Title: Sus scrofa XP_003132745.1, 60S ribosomal protein L24

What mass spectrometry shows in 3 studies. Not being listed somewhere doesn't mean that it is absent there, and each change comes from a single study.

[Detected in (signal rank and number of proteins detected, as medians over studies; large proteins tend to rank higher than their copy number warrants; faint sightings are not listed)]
• muscle satellite cells  rank 280 of 2700 (1 study)
• skeletal muscle (upper arm)  rank 470 of 1600 (1 study)
• skeletal muscle (thigh)  rank 530 of 1700 (1 study)
• skeletal muscle  rank 720 of 1800 (2 studies, 700 to 750)
• heart  rank 1200 of 1700 (1 study)

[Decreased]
• DMD exon 52 deletion vs wild type, younger than 1 week [skeletal muscle of domestic pigs]: 1.6x (n=4)